== Proteins in formalin-fixed human bladder tumour tissue before BCG instillation [1-273 of 6562] ==

Tumour tissue was taken from patients with bladder cancer before they began intravesical Bacillus Calmette-Guérin (BCG) therapy, then stored as formalin-fixed, paraffin-embedded sections. BCG is a live attenuated mycobacterium instilled into the bladder to provoke a local immune response against non-muscle-invasive tumours. Proteins were extracted from the deparaffinized sections and measured by label-free data-independent mass spectrometry.

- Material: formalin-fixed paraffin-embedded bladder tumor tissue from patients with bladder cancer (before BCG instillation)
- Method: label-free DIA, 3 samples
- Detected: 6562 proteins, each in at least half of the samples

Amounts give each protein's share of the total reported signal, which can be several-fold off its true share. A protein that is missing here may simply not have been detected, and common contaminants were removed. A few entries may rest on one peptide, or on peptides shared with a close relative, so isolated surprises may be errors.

gene	accession	name	amount (%)
HBB	P68871	Hemoglobin subunit beta	5.1
H4C1	P62805	Histone H4	4.2
H2BC12	O60814	Histone H2B type 1-K	4
H2AC4/H2AC25	P04908	Histone H2A type 1-B/E	3.4
HBA1	P69905	Hemoglobin subunit alpha	2.1
H3C1/H3C15	P68431	Histone H3.1	1.6
ACTB	P60709	Actin, cytoplasmic 1	1.4
KRT7	P08729	Keratin, type II cytoskeletal 7	1.1
HSPB1	P04792	Heat shock protein beta-1	0.95
TUBA1B	P68363	Tubulin alpha-1B chain	0.71
ALB	P02768	Albumin	0.66
ACTA2	P62736	Actin, aortic smooth muscle	0.63
TUBB4B	P68371	Tubulin beta-4B chain	0.6
DES	P17661	Desmin	0.57
KRT8	P05787	Keratin, type II cytoskeletal 8	0.53
KRT19	P08727	Keratin, type I cytoskeletal 19	0.5
S100A6	P06703	Protein S100-A6	0.49
DEFA3	P59666	Neutrophil defensin 3	0.47
EEF1A1	P68104	Elongation factor 1-alpha 1	0.46
GAPDH	P04406	Glyceraldehyde-3-phosphate dehydrogenase	0.42
VIM	P08670	Vimentin	0.39
PPIA	P62937	Peptidyl-prolyl cis-trans isomerase A	0.37
IGHG3	P01860	Immunoglobulin heavy constant gamma 3	0.35
TPM4	P67936	Tropomyosin alpha-4 chain	0.35
S100A8	P05109	Protein S100-A8	0.33
PRDX1	Q06830	Peroxiredoxin-1	0.33
H1-2	P16403	Histone H1.2	0.32
PKM	P14618	Pyruvate kinase PKM	0.3
IGKC	P01834	Immunoglobulin kappa constant	0.28
RPS27A	P62979	Ubiquitin-ribosomal protein eS31 fusion protein	0.27
HNRNPK	P61978	Heterogeneous nuclear ribonucleoprotein K	0.26
GSTP1	P09211	Glutathione S-transferase P	0.26
HSP90AB1	P08238	Heat shock protein HSP 90-beta	0.25
YWHAB	P31946	14-3-3 protein beta/alpha	0.23
PRDX2	P32119	Peroxiredoxin-2	0.23
TUBB	P07437	Tubulin beta chain	0.21
ACTN1	P12814	Alpha-actinin-1	0.21
H3-7	Q5TEC6	Histone H3-7	0.2
COL1A2	P08123	Collagen alpha-2(I) chain	0.2
TAGLN2	P37802	Transgelin-2	0.19
S100A9	P06702	Protein S100-A9	0.19
YWHAZ	P63104	14-3-3 protein zeta/delta	0.19
HSPA8	P11142	Heat shock cognate 71 kDa protein	0.19
RPS18	P62269	Small ribosomal subunit protein uS13	0.18
ENO1	P06733	Alpha-enolase	0.18
MYL12B/MYL12A	O14950	Myosin regulatory light chain 12B	0.18
ANXA2	P07355	Annexin A2	0.17
ATP5F1B	P06576	ATP synthase F(1) complex subunit beta, mitochondrial	0.17
MIF	P14174	Macrophage migration inhibitory factor	0.17
ATP5F1A	P25705	ATP synthase F(1) complex subunit alpha, mitochondrial	0.17
ANXA5	P08758	Annexin A5	0.17
SNRPD3	P62318	Small nuclear ribonucleoprotein Sm D3	0.17
S100P	P25815	Protein S100-P	0.17
MDH2	P40926	Malate dehydrogenase, mitochondrial	0.17
CFL1	P23528	Cofilin-1	0.17
TAGLN	Q01995	Transgelin	0.16
HSPA1A/HSPA1B	P0DMV8	Heat shock 70 kDa protein 1A	0.16
SLC25A6	P12236	ADP/ATP translocase 3	0.16
HNRNPC	P07910	Heterogeneous nuclear ribonucleoproteins C1/C2	0.16
RPS10	P46783	Small ribosomal subunit protein eS10	0.16
COL1A1	P02452	Collagen alpha-1(I) chain	0.16
RPL27A	P46776	Large ribosomal subunit protein uL15	0.15
PGK1	P00558	Phosphoglycerate kinase 1	0.15
PDIA6	Q15084	Protein disulfide-isomerase A6	0.15
HNRNPA2B1	P22626	Heterogeneous nuclear ribonucleoproteins A2/B1	0.15
PRDX6	P30041	Peroxiredoxin-6	0.14
MPO	P05164	Myeloperoxidase	0.14
P0DOX5	P0DOX5	Immunoglobulin gamma-1 heavy chain	0.14
ARF3/ARF1	P61204	ADP-ribosylation factor 3	0.14
HNRNPM	P52272	Heterogeneous nuclear ribonucleoprotein M	0.14
EEF1G	P26641	Elongation factor 1-gamma	0.14
MYL6	P60660	Myosin light polypeptide 6	0.14
H1-5	P16401	Histone H1.5	0.14
P0DOX7	P0DOX7	Immunoglobulin kappa light chain	0.14
RDX	P35241	Radixin	0.13
RPSA	P08865	Small ribosomal subunit protein uS2	0.13
ARPC4	P59998	Actin-related protein 2/3 complex subunit 4	0.13
TKT	P29401	Transketolase	0.13
RPS25	P62851	Small ribosomal subunit protein eS25	0.13
IDH1	O75874	Isocitrate dehydrogenase [NADP] cytoplasmic	0.13
RACK1	P63244	Small ribosomal subunit protein RACK1	0.13
TPI1	P60174	Triosephosphate isomerase	0.13
EPX	P11678	Eosinophil peroxidase	0.13
APOA1	P02647	Apolipoprotein A-I	0.13
RPL22	P35268	Large ribosomal subunit protein eL22	0.13
SLC25A5	P05141	ADP/ATP translocase 2	0.13
RPS8	P62241	Small ribosomal subunit protein eS8	0.13
VTN	P04004	Vitronectin	0.12
PFN1	P07737	Profilin-1	0.12
COL6A1	P12109	Collagen alpha-1(VI) chain	0.12
LMNA	P02545	Prelamin-A/C	0.12
RPS14	P62263	Small ribosomal subunit protein uS11	0.12
S100A4	P26447	Protein S100-A4	0.12
ANXA1	P04083	Annexin A1	0.12
RPS3	P23396	Small ribosomal subunit protein uS3	0.12
RPS6	P62753	Small ribosomal subunit protein eS6	0.12
HNRNPA1	P09651	Heterogeneous nuclear ribonucleoprotein A1	0.11
FLNA	P21333	Filamin-A	0.11
ALDOA	P04075	Fructose-bisphosphate aldolase A	0.11
FTL	P02792	Ferritin light chain	0.11
COL6A3	P12111	Collagen alpha-3(VI) chain	0.11
YWHAE	P62258	14-3-3 protein epsilon	0.11
GSTM1	P09488	Glutathione S-transferase Mu 1	0.11
PDIA3	P30101	Protein disulfide-isomerase A3	0.11
HSP90B1	P14625	Endoplasmin	0.11
ILF2	Q12905	Interleukin enhancer-binding factor 2	0.11
PRDX3	P30048	Thioredoxin-dependent peroxide reductase, mitochondrial	0.1
COL6A2	P12110	Collagen alpha-2(VI) chain	0.1
SRSF1	Q07955	Serine/arginine-rich splicing factor 1	0.1
CNN1	P51911	Calponin-1	0.1
PHB1	P35232	Prohibitin 1	0.1
DDX5	P17844	Probable ATP-dependent RNA helicase DDX5	0.1
AKR1C3	P42330	Aldo-keto reductase family 1 member C3	0.1
FAU	P62861	Ubiquitin-like FUBI-ribosomal protein eS30 fusion protein	0.1
ENO2	P09104	Gamma-enolase	0.1
MT-CO2	P00403	Cytochrome c oxidase subunit 2	0.1
CTSG	P08311	Cathepsin G	0.1
SLC4A1	P02730	Band 3 anion transport protein	0.1
SERPINH1	P50454	Serpin H1	0.099
HSPA5	P11021	Endoplasmic reticulum chaperone BiP	0.099
MYL9	P24844	Myosin regulatory light polypeptide 9	0.098
HLA-C	P10321	HLA class I histocompatibility antigen, C alpha chain	0.098
FGB	P02675	Fibrinogen beta chain	0.095
RPS16	P62249	Small ribosomal subunit protein uS9	0.094
RAB2A	P61019	Ras-related protein Rab-2A	0.094
APRT	P07741	Adenine phosphoribosyltransferase	0.094
GOT2	P00505	Aspartate aminotransferase, mitochondrial	0.092
EIF4A1	P60842	Eukaryotic initiation factor 4A-I	0.092
PPIB	P23284	Peptidyl-prolyl cis-trans isomerase B	0.091
HNRNPH1	P31943	Heterogeneous nuclear ribonucleoprotein H	0.091
EEF2	P13639	Elongation factor 2	0.091
RAB5A	P20339	Ras-related protein Rab-5A	0.089
GDI2	P50395	Rab GDP dissociation inhibitor beta	0.089
LTF	P02788	Lactotransferrin	0.089
P0DOX2	P0DOX2	Immunoglobulin alpha-2 heavy chain	0.089
XRCC6	P12956	X-ray repair cross-complementing protein 6	0.089
IDH2	P48735	Isocitrate dehydrogenase [NADP], mitochondrial	0.088
RPN1	P04843	Dolichyl-diphosphooligosaccharide--protein glycosyltransferase subunit 1	0.088
PCBP1	Q15365	Poly(rC)-binding protein 1	0.086
HLA-A	P04439	HLA class I histocompatibility antigen, A alpha chain	0.086
HSPA9	P38646	Stress-70 protein, mitochondrial	0.086
MYL6B	P14649	Myosin light chain 6B	0.086
RBMX	P38159	RNA-binding motif protein, X chromosome	0.085
TF	P02787	Serotransferrin	0.085
NME2	P22392	Nucleoside diphosphate kinase B	0.084
HBD	P02042	Hemoglobin subunit delta	0.083
HPX	P02790	Hemopexin	0.083
RAB10	P61026	Ras-related protein Rab-10	0.083
RPL7A	P62424	Large ribosomal subunit protein eL8	0.082
HNRNPD	Q14103	Heterogeneous nuclear ribonucleoprotein D0	0.082
LDHA	P00338	L-lactate dehydrogenase A chain	0.081
GANAB	Q14697	Neutral alpha-glucosidase AB	0.081
TINAGL1	Q9GZM7	Tubulointerstitial nephritis antigen-like	0.081
RPL4	P36578	Large ribosomal subunit protein uL4	0.08
RNASE3	P12724	Eosinophil cationic protein	0.08
H2BC26	Q8N257	Histone H2B type 3-B	0.08
RAB17	Q9H0T7	Ras-related protein Rab-17	0.08
CNDP2	Q96KP4	Cytosolic non-specific dipeptidase	0.08
DDX39A	O00148	ATP-dependent RNA helicase DDX39A	0.079
RPL36	Q9Y3U8	Large ribosomal subunit protein eL36	0.079
S100A11	P31949	Protein S100-A11	0.078
CLTC	Q00610	Clathrin heavy chain 1	0.078
RPLP0	P05388	Large ribosomal subunit protein uL10	0.077
RPS2	P15880	Small ribosomal subunit protein uS5	0.077
DSTN	P60981	Destrin	0.077
RPL31	P62899	Large ribosomal subunit protein eL31	0.077
CA1	P00915	Carbonic anhydrase 1	0.076
RPS19	P39019	Small ribosomal subunit protein eS19	0.076
MYH9	P35579	Myosin-9	0.075
APCS	P02743	Serum amyloid P-component	0.075
RPS9	P46781	Small ribosomal subunit protein uS4	0.075
HNRNPA3	P51991	Heterogeneous nuclear ribonucleoprotein A3	0.075
VDAC1	P21796	Non-selective voltage-gated ion channel VDAC1	0.074
CANX	P27824	Calnexin	0.074
CLIC1	O00299	Chloride intracellular channel protein 1	0.074
RAC1	P63000	Ras-related C3 botulinum toxin substrate 1	0.074
PHB2	Q99623	Prohibitin-2	0.074
PGD	P52209	6-phosphogluconate dehydrogenase, decarboxylating	0.074
RAN	P62826	GTP-binding nuclear protein Ran	0.074
BAZ1A	Q9NRL2	Bromodomain adjacent to zinc finger domain protein 1A	0.074
ANXA4	P09525	Annexin A4	0.073
RNASE2	P10153	Non-secretory ribonuclease	0.073
RPS13	P62277	Small ribosomal subunit protein uS15	0.073
HNRNPU	Q00839	Heterogeneous nuclear ribonucleoprotein U	0.072
IGHG2	P01859	Immunoglobulin heavy constant gamma 2	0.071
FGA	P02671	Fibrinogen alpha chain	0.071
P4HB	P07237	Protein disulfide-isomerase	0.071
RPL14	P50914	Large ribosomal subunit protein eL14	0.071
RPL30	P62888	Large ribosomal subunit protein eL30	0.07
P0DOX8	P0DOX8	Immunoglobulin lambda-1 light chain	0.07
PRG2	P13727	Bone marrow proteoglycan	0.07
RPL13	P26373	Large ribosomal subunit protein eL13	0.069
RPS3A	P61247	Small ribosomal subunit protein eS1	0.069
RPL18	Q07020	Large ribosomal subunit protein eL18	0.069
ASS1	P00966	Argininosuccinate synthase	0.068
PEBP1	P30086	Phosphatidylethanolamine-binding protein 1	0.067
RPL24	P83731	Large ribosomal subunit protein eL24	0.066
SUB1	P53999	Activated RNA polymerase II transcriptional coactivator p15	0.066
EEF1D	P29692	Elongation factor 1-delta	0.066
LDHB	P07195	L-lactate dehydrogenase B chain	0.065
CAPN1	P07384	Calpain-1 catalytic subunit	0.065
PCBP2	Q15366	Poly(rC)-binding protein 2	0.064
GPI	P06744	Glucose-6-phosphate isomerase	0.064
AKR1B1	P15121	Aldo-keto reductase family 1 member B1	0.064
ACTN4	O43707	Alpha-actinin-4	0.064
PRG3	Q9Y2Y8	Proteoglycan 3	0.063
PLEC	Q15149	Plectin	0.063
DHRS2	Q13268	Dehydrogenase/reductase SDR family member 2, mitochondrial	0.062
CS	O75390	Citrate synthase, mitochondrial	0.062
SRSF3	P84103	Serine/arginine-rich splicing factor 3	0.062
RPS7	P62081	Small ribosomal subunit protein eS7	0.062
TGFBI	Q15582	Transforming growth factor-beta-induced protein ig-h3	0.062
TGM2	P21980	Protein-glutamine gamma-glutamyltransferase 2	0.062
ARF4	P18085	ADP-ribosylation factor 4	0.062
RPL7	P18124	Large ribosomal subunit protein uL30	0.062
CCT8	P50990	T-complex protein 1 subunit theta	0.062
LGALS1	P09382	Galectin-1	0.06
HP	P00738	Haptoglobin	0.06
RPL12	P30050	Large ribosomal subunit protein uL11	0.06
CAPG	P40121	Macrophage-capping protein	0.059
SLC25A3	Q00325	Solute carrier family 25 member 3	0.059
RPL35A	P18077	Large ribosomal subunit protein eL33	0.059
ACTR2	P61160	Actin-related protein 2	0.059
RAB7A	P51149	Ras-related protein Rab-7a	0.058
CKB	P12277	Creatine kinase B-type	0.058
DDOST	P39656	Dolichyl-diphosphooligosaccharide--protein glycosyltransferase 48 kDa subunit	0.058
HNRNPR	O43390	Heterogeneous nuclear ribonucleoprotein R	0.058
MDH1	P40925	Malate dehydrogenase, cytoplasmic	0.057
SEPTIN2	Q15019	Septin-2	0.057
DNAH12	Q6ZR08	Dynein axonemal heavy chain 12	0.057
TUFM	P49411	Elongation factor Tu, mitochondrial	0.057
H2AZ1/H2AZ2	P0C0S5	Histone H2A.Z	0.057
PABPN1	Q86U42	Polyadenylate-binding protein 2	0.057
PRDX5	P30044	Peroxiredoxin-5, mitochondrial	0.056
ELAVL1	Q15717	ELAV-like protein 1	0.056
CSTB	P04080	Cystatin-B	0.056
RPL27	P61353	Large ribosomal subunit protein eL27	0.056
MACROH2A1	O75367	Core histone macro-H2A.1	0.056
FABP5	Q01469	Fatty acid-binding protein 5	0.055
PLS3	P13797	Plastin-3	0.054
IGHA1	P01876	Immunoglobulin heavy constant alpha 1	0.054
RPS5	P46782	Small ribosomal subunit protein uS7	0.054
HADHB	P55084	Trifunctional enzyme subunit beta, mitochondrial	0.054
TALDO1	P37837	Transaldolase	0.054
FGG	P02679	Fibrinogen gamma chain	0.053
WAC	Q9BTA9	WW domain-containing adapter protein with coiled-coil	0.053
DDX3X	O00571	ATP-dependent RNA helicase DDX3X	0.053
NPM1	P06748	Nucleophosmin	0.053
CTSD	P07339	Cathepsin D	0.053
RPL11	P62913	Large ribosomal subunit protein uL5	0.053
RPL26L1	Q9UNX3	Ribosomal protein uL24-like	0.052
RPL8	P62917	Large ribosomal subunit protein uL2	0.052
PGAM1	P18669	Phosphoglycerate mutase 1	0.052
RPL13A	P40429	Large ribosomal subunit protein uL13	0.052
HSP90AA1	P07900	Heat shock protein HSP 90-alpha	0.052
RPL6	Q02878	Large ribosomal subunit protein eL6	0.051
HSPD1	P10809	60 kDa heat shock protein, mitochondrial	0.051
RAB11B	Q15907	Ras-related protein Rab-11B	0.051
PGRMC1	O00264	Membrane-associated progesterone receptor component 1	0.051
FASN	P49327	Fatty acid synthase	0.051
PTBP1	P26599	Polypyrimidine tract-binding protein 1	0.051
TPM3	P06753	Tropomyosin alpha-3 chain	0.051
CAPZA1	P52907	F-actin-capping protein subunit alpha-1	0.051
ATP5MF	P56134	ATP synthase F(0) complex subunit f, mitochondrial	0.05
CCT4	P50991	T-complex protein 1 subunit delta	0.05
RPLP1	P05386	Large ribosomal subunit protein P1	0.049
LUM	P51884	Lumican	0.049
RPL23	P62829	Large ribosomal subunit protein uL14	0.049
GNB2	P62879	Guanine nucleotide-binding protein G(I)/G(S)/G(T) subunit beta-2	0.049
ACTG1	P63261	Actin, cytoplasmic 2	0.049
VCP	P55072	Transitional endoplasmic reticulum ATPase	0.048
SFPQ	P23246	Splicing factor, proline- and glutamine-rich	0.048
RPS26	P62854	Small ribosomal subunit protein eS26	0.048

Histones, actin and tubulin rank high, alongside the simple-epithelial keratins KRT7, KRT8 and KRT19 that typify urothelium and tumours derived from it. Smooth-muscle actin and desmin point to muscle wall or stroma in the sections. Haemoglobin is the most abundant protein, outranking the epithelial markers. With albumin, immunoglobulins and the neutrophil proteins DEFA3, S100A8 and S100A9, it shows that blood and infiltrating immune cells make up a substantial part of the tissue.